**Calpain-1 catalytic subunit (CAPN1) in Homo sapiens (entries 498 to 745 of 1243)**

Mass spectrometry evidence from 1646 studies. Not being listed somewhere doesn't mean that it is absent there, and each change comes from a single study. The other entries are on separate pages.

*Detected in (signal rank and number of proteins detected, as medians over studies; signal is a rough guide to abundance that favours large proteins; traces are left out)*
- saliva | #270 of 750 (12 studies, middle half 220 to 330)
- HPNE cells | #700 of 4900 (1 study)
- KMS-34 cells | #680 of 4700 (1 study)
- UPMM3 cells | #560 of 3200 (1 study)
- liver | #680 of 4700 (21 studies, middle half 510 to 820)
- Mono-Mac-6 cells | #770 of 6000 (1 study)
- HGEK-16 gingival keratinocytes (Homo sapiens with Aggregatibacter aphrophilus with Aggregatibacter actinomycetemcomitans) | #580 of 3300 (1 study)
- differentiated neural progenitor cells | #770 of 5900 (1 study)
- UM-UC-3 cells | #650 of 4100 (2 studies, 640 to 650)
- meibomian gland carcinoma cells | #620 of 3800 (1 study)
- 3D bone model | #580 of 3300 (1 study)
- cerebral cortex | #740 of 5500 (5 studies, 530 to 870)
- A549 cells (Homo sapiens with Severe acute respiratory syndrome coronavirus 2) | #640 of 4100 (4 studies, 390 to 780)
- H9 embryonic stem cells | #680 of 4600 (1 study)
- mammary gland | #310 of 950 (1 study)
- NCH82 cells | #510 of 2600 (1 study)
- left ventricle myocardium | #530 of 2700 (2 studies, 450 to 610)
- 92-1 cells | #550 of 2900 (1 study)
- KM12 cells | #750 of 5500 (2 studies, 560 to 930)
- cortical organoids | #700 of 4900 (4 studies, 370 to 990)
- THP-1 cells | #670 of 4400 (20 studies, middle half 530 to 830)
- sonicate fluid | #440 of 1900 (2 studies, 420 to 450)
- vertebra bone marrow | #750 of 5400 (1 study)
- A-498 cells | #740 of 5300 (2 studies, 730 to 750)
- pericytes (Homo sapiens with Severe acute respiratory syndrome coronavirus 2) | #820 of 6500 (1 study)
- gingiva | #380 of 1400 (1 study)
- monocyte-derived macrophages | #630 of 3900 (10 studies, middle half 460 to 910)
- type 2 skeletal muscle fibers | #440 of 1900 (1 study)
- cerebral organoids | #770 of 5700 (8 studies, middle half 690 to 820)
- podocytes | #530 of 2700 (2 studies, 460 to 590)
- cytotrophoblast progenitor cells | #550 of 2900 (1 study)
- SKOV3-IP1 cells | #810 of 6300 (1 study)
- HFFF2 cells (Homo sapiens with Human betaherpesvirus 5) | #840 of 6800 (1 study)
- glomeruli | #350 of 1200 (4 studies, 89 to 530)
- HGEK-16 gingival keratinocytes | #570 of 3100 (1 study)
- arterial media | #270 of 670 (1 study)
- H4 cells | #740 of 5100 (1 study)
- MDA-MB-231 cells | #690 of 4500 (37 studies, middle half 480 to 1100)
- MUTZ-3 cells | #670 of 4200 (1 study)
- ovary | #620 of 3600 (2 studies, 420 to 820)
- cardiac organoids | #760 of 5200 (2 studies, 620 to 900)
- glioblastoma | #600 of 3200 (7 studies, 430 to 1400)
- HCC1937 cells | #670 of 4100 (1 study)
- seminal vesicle | #450 of 1800 (1 study)
- left atrium | #760 of 5300 (1 study)
- thymus | #580 of 3100 (1 study)
- aortic valve | #650 of 3800 (1 study)
- H1299 cells | #900 of 7300 (3 studies, 290 to 1000)
- Jurkat cells | #840 of 6200 (17 studies, middle half 580 to 1100)
- pancreatic cancer cells | #840 of 6300 (3 studies, 580 to 1500)
- iPSC-derived neuronal cells | #930 of 7600 (1 study)
- iPSC-derived cardiomyocyte differentiation culture | #700 of 4400 (1 study)
- LNCaP AI cells | #880 of 6700 (1 study)
- HSB-2 cells | #620 of 3300 (1 study)
- 293T cells (Homo sapiens with Severe acute respiratory syndrome coronavirus 2) | #930 of 7600 (1 study)
- THP-1 cells (Homo sapiens with Mycobacterium marinum) | #590 of 3100 (1 study)
- carotid artery | #500 of 2200 (1 study)
- SEM cells | #970 of 8100 (1 study)
- IMR-90 cells | #930 of 7500 (1 study)
- MEL202 R625G-DEG cells | #960 of 7900 (1 study)
- HMy2.C1R cells | #950 of 7700 (1 study)
- PNT1A cells | #790 of 5300 (1 study)
- trigeminal ganglion | #520 of 2300 (1 study)
- NCM460 cells | #400 of 1300 (1 study)
- right atrium | #790 of 5200 (2 studies)
- LNCaP cells | #770 of 5000 (8 studies, middle half 690 to 960)
- EOL-1 cells | #840 of 5900 (1 study)
- HFF-1 cells (Homo sapiens with Monkeypox virus) | #600 of 3000 (1 study)
- placenta | #440 of 1600 (3 studies, 290 to 750)
- NCI-H1975 cells | #820 of 5500 (2 studies, 520 to 1100)
- seminal plasma | #310 of 780 (1 study)
- THP-1 macrophages (Homo sapiens with Vaccinia virus) | #940 of 7200 (1 study)
- dentate gyrus | #770 of 4900 (1 study)
- melanoma tumor | #580 of 2700 (1 study)
- KG-1 cells | #860 of 6000 (1 study)
- myospheres | #550 of 2500 (1 study)
- right atrial appendage | #700 of 3900 (1 study)
- infrarenal aorta | #540 of 2300 (1 study)
- ALL-SIL cells | #640 of 3300 (1 study)
- BJ fibroblasts | #560 of 2500 (1 study)
- hepatocytes | #670 of 3500 (7 studies, 560 to 980)
- alveolar type 2 epithelial cells | #570 of 2600 (1 study)
- proximal colon | #440 of 1600 (1 study)
- RPTEC/TERT1 cells | #650 of 3300 (2 studies, 600 to 700)
- umbilical vein endothelial cells | #720 of 4100 (6 studies, 520 to 1400)
- bronchoalveolar lavage fluid | #490 of 1900 (4 studies, 210 to 700)
- SKM-1 cells | #880 of 6000 (1 study)
- left ventricle | #800 of 5000 (5 studies, 580 to 1300)
- thyroid | #500 of 1900 (3 studies, 160 to 510)
- CD4+ CAR-T cells | #810 of 5100 (1 study)
- NCI-H660 cells | #1100 of 9500 (1 study)
- SK-MEL-28 cells | #1200 of 11000 (1 study)
- placental villi (Homo sapiens with Zika virus) | #650 of 3200 (1 study)
- iPSC-derived myoblasts | #870 of 5700 (1 study)
- intestine | #560 of 2400 (2 studies, 300 to 820)
- distal colon | #460 of 1600 (1 study)
- A549 cells (Homo sapiens with Human adenovirus C serotype 5) | #870 of 5600 (1 study)
- HGEK-16 gingival keratinocytes (Homo sapiens with Aggregatibacter aphrophilus) | #670 of 3300 (1 study)
- hematopoietic stem cells | #680 of 3500 (1 study)
- JHOC-5 cells | #960 of 6900 (2 studies, 520 to 1400)
- fibroblasts (Homo sapiens with Human betaherpesvirus 5) | #960 of 6900 (1 study)
- trophoblast stem cells | #840 of 5200 (2 studies, 740 to 940)
- MOLT-16 cells | #680 of 3400 (1 study)
- Huh1 cells | #900 of 5900 (2 studies, 740 to 1100)
- U251 cells | #860 of 5400 (3 studies, 620 to 1100)
- RT-112 cells | #600 of 2600 (2 studies, 99 to 1100)
- H460 cells | #950 of 6500 (1 study)
- interventricular septum | #870 of 5400 (1 study)
- NUGC cells | #560 of 2200 (1 study)
- U1 cells (Homo sapiens with Human immunodeficiency virus 1) | #940 of 6400 (1 study)
- EBC-1 cells | #830 of 5000 (2 studies, 420 to 1200)
- A431/CCKBR cells | #700 of 3500 (1 study)
- HGEK-16 gingival keratinocytes (Homo sapiens with Aggregatibacter actinomycetemcomitans) | #680 of 3300 (1 study)
- triple-negative breast cancer cells | #560 of 2300 (1 study)
- pancreatic stellate cells | #620 of 2800 (2 studies, 530 to 720)
- JeKo-1 cells | #880 of 5500 (1 study)
- ileal surface epithelium | #390 of 1100 (1 study)
- RD cells | #1100 of 7700 (2 studies, 570 to 1500)
- PEER cells | #700 of 3400 (1 study)
- NCI-H2030 cells | #900 of 5600 (2 studies, 870 to 940)
- THP-1 cells (Homo sapiens with Semliki Forest virus) | #850 of 4900 (1 study)
- OCI-AML2 cells | #880 of 5200 (2 studies, 780 to 980)
- MOLT-4 cells | #910 of 5600 (2 studies, 810 to 1000)
- cerebral arteries | #250 of 430 (1 study)
- PL-21 cells | #920 of 5700 (1 study)
- retina | #780 of 4100 (2 studies, 670 to 890)
- astrocytes (Homo sapiens with Severe acute respiratory syndrome coronavirus 2) | #910 of 5600 (1 study)
- A2780 cells | #1100 of 7300 (3 studies, 860 to 1400)
- cortical plate | #630 of 2600 (1 study)
- liver spheroids | #760 of 3700 (2 studies, 740 to 770)
- 2102Ep cells | #700 of 3200 (1 study)
- adrenal gland | #990 of 6300 (3 studies, 760 to 1100)
- hepatic progenitor cells | #720 of 3400 (1 study)
- soleus muscle | #850 of 4700 (2 studies, 470 to 1200)
- parietal cortex | #760 of 3700 (1 study)
- placental villi | #710 of 3200 (1 study)
- LM3 cells | #910 of 5300 (1 study)
- iPSC-derived podocytes | #730 of 3400 (1 study)
- hepatocyte-like cells | #720 of 3300 (1 study)
- cervix | #270 of 460 (1 study)
- prostate cancer cells | #1100 of 7100 (3 studies, 960 to 1100)
- heart | #750 of 3500 (4 studies, 620 to 900)
- induced regulatory T cells | #750 of 3500 (1 study)
- hippocampal graft (Homo sapiens with Mus musculus) | #1100 of 7600 (1 study)
- LP-1 cells | #1100 of 8100 (1 study)
- activated CD4+ T cells | #750 of 3400 (1 study)
- brain capillary | #250 of 390 (1 study)
- HT-1080 cells | #900 of 5000 (5 studies, 780 to 1000)
- Hep3B2.1-7 cells | #1000 of 6600 (1 study)
- LM2 cells | #1100 of 7400 (1 study)
- right ventricle myocardium | #660 of 2600 (1 study)
- myocardium | #680 of 2800 (1 study)
- iPSC-derived cardiomyocytes | #880 of 4600 (8 studies, middle half 620 to 1200)
- heart left ventricle | #720 of 3100 (5 studies, 540 to 1400)
- DKFZ-BT66 cells | #980 of 5700 (1 study)
- articular chondrocytes | #1100 of 7200 (1 study)
- umbilical cord blood | #610 of 2200 (1 study)
- KARPAS-45 cells | #750 of 3400 (1 study)
- midbrain organoids | #860 of 4400 (2 studies, 590 to 1100)
- RKO cells | #940 of 5200 (9 studies, middle half 700 to 1000)
- HepG2 cells | #1000 of 5800 (21 studies, middle half 560 to 1100)
- brain parenchyma | #310 of 570 (1 study)
- Huh7 cells (Homo sapiens with MERS coronavirus) | #1100 of 6900 (1 study)
- MM6 cells | #1000 of 5900 (1 study)
- anterior lens capsule | #980 of 5500 (1 study)
- WaGa cells (Homo sapiens with Merkel cell polyomavirus) | #850 of 4200 (1 study)
- A375 cells | #1000 of 5900 (14 studies, middle half 870 to 1100)
- iPSC-derived neurons | #1100 of 6800 (6 studies, 840 to 1300)
- occipital cortex | #820 of 3800 (1 study)
- metastatic tumor | #600 of 2100 (1 study)
- OCI-AML3 cells | #880 of 4300 (3 studies, 570 to 1200)
- SK-MEL-147 cells | #1200 of 8000 (1 study)
- kidney organoids | #830 of 3800 (2 studies, 570 to 1100)
- SIG-M5 cells | #1000 of 5800 (1 study)
- dermal interstitial fluid | #480 of 1300 (1 study)
- glioma stem cells | #1100 of 7000 (3 studies, 1000 to 1600)
- pluripotent stem cells | #1000 of 5600 (1 study)
- Kasumi-1 cells | #910 of 4500 (3 studies, 300 to 1000)
- Huh7 cells | #1100 of 7000 (12 studies, middle half 1000 to 1400)
- embryonic stem cells | #1100 of 7100 (6 studies, 710 to 2100)
- semen | #490 of 1300 (2 studies, 450 to 530)
- ES-2 cells | #950 of 4800 (1 study)
- MKL-1 cells (Homo sapiens with Merkel cell polyomavirus) | #860 of 3900 (1 study)
- VCaP cells | #1100 of 6300 (2 studies, 760 to 1400)
- frontal cortex | #820 of 3500 (6 studies, 530 to 1000)
- visceral adipose tissue | #660 of 2300 (3 studies, 470 to 660)
- dental pulp | #410 of 870 (1 study)
- subcutaneous adipose tissue | #770 of 3100 (4 studies, 450 to 1200)
- LN-229 cells | #750 of 2900 (1 study)
- lymph node | #630 of 2000 (1 study)
- MO3.13 cells | #690 of 2400 (2 studies, 680 to 700)
- UMRC-2 cells | #690 of 2400 (1 study)
- Caki-1 cells | #740 of 2800 (2 studies, 720 to 760)
- motor cortex | #770 of 3000 (1 study)
- primary hepatocytes | #980 of 4900 (3 studies, 430 to 1100)
- Caki-2 cells | #810 of 3300 (1 study)
- astrocytes (Homo sapiens with Human immunodeficiency virus 1 with Severe acute respiratory syndrome coronavirus 2) | #1100 of 5600 (1 study)
- endometrial stromal cells | #500 of 1300 (1 study)
- PeTa cells | #860 of 3700 (1 study)
- Merkel cell carcinoma xenograft tumor (Homo sapiens with Mus musculus) | #1500 of 11000 (1 study)
- iPSC-derived dopaminergic neurons | #1300 of 8800 (1 study)
- trophectoderm-like cells | #1300 of 8600 (1 study)
- HFF cells infected with parasites (Toxoplasma gondii with Homo sapiens) | #900 of 4000 (1 study)
- HepaRG cells | #670 of 2200 (3 studies, 540 to 820)
- JJN-3 cells | #1300 of 8400 (1 study)
- CuFi-5 cells | #860 of 3700 (1 study)
- HCA2 fibroblasts | #630 of 2000 (1 study)
- abdominal aorta | #350 of 600 (1 study)
- U937 cells | #1100 of 5400 (6 studies, 390 to 1600)
- amniotic fluid cells | #610 of 1800 (3 studies, 310 to 680)
- white matter | #650 of 2000 (6 studies, 420 to 880)
- HBLAK cells | #710 of 2400 (1 study)
- PLB-985 cells | #1100 of 5900 (1 study)
- 1321N1 cells | #1500 of 11000 (1 study)
- BLM cells | #1300 of 7700 (1 study)
- C3A cells | #860 of 3400 (1 study)
- iPSC-derived cortical neurons | #1100 of 5500 (2 studies, 640 to 1500)
- Ewing sarcoma cells | #1300 of 7300 (1 study)
- temporal cortex | #1000 of 4800 (2 studies, 860 to 1200)
- sensorimotor cortex | #840 of 3200 (1 study)
- HAP1 cells | #1200 of 7000 (12 studies, middle half 1000 to 1400)
- induced neurons | #1100 of 5900 (5 studies, 820 to 1500)
- hippocampus | #960 of 4100 (4 studies, 290 to 1100)
- sural nerve | #450 of 920 (1 study)
- stem cell-derived islets | #1000 of 4700 (1 study)
- MKN cells | #700 of 2200 (1 study)
- small intestine epithelium | #450 of 890 (1 study)
- chorionic villi | #510 of 1100 (2 studies, 270 to 740)
- VL-17A cells | #1200 of 6100 (1 study)
- HSMM-C3 cells | #970 of 4100 (1 study)
- A673 cells | #1200 of 5900 (2 studies, 650 to 1700)
- cancer cell lines | #1300 of 6900 (2 studies, 520 to 2000)
- cartilage chondrocytes | #840 of 3100 (1 study)
- HFE cells | #620 of 1700 (1 study)
- CCRF-CEM cells | #920 of 3600 (1 study)
- bone marrow mesenchymal progenitor cells | #900 of 3500 (1 study)
- teratoma | #900 of 3400 (1 study)
- HEL cells | #1100 of 5500 (1 study)
- SH-SY5Y cells | #1300 of 7100 (15 studies, middle half 780 to 1600)
- blood plasma | #510 of 1100 (2 studies, 500 to 530)
- RPMI-8226 cells | #1200 of 6200 (2 studies, 1200 to 1300)
- hepatocyte spheroids | #880 of 3200 (3 studies, 640 to 950)
- high-grade glioma | #920 of 3500 (2 studies, 810 to 1000)
- QH cells | #930 of 3500 (1 study)
- middle temporal gyrus | #890 of 3200 (1 study)
- duodenum | #580 of 1300 (2 studies, 490 to 660)
- P12-ICHIKAWA cells | #910 of 3300 (1 study)
- SUIT-2 cells | #760 of 2300 (2 studies, 710 to 810)